Cryptococcus neoformans CNAG_06109 – Uncharacterized protein [J9W049]

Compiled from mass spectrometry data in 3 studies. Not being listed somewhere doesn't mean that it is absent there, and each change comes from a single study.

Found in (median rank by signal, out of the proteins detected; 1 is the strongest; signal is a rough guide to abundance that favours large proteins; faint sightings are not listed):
cultured cells	rank 320 of 2700 (3 studies, 100 to 340)

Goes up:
Cryptococcus neoformans KN99 cells | DMEM at 37°C and 5% CO2 vs YPD at 30°C, wild type | 3.7-fold (n=4)
Cryptococcus neoformans serotype A strains cultured in YPD broth | hypervirulent isolate UgCl422 vs reference strain KN99α | 2-fold (n=4)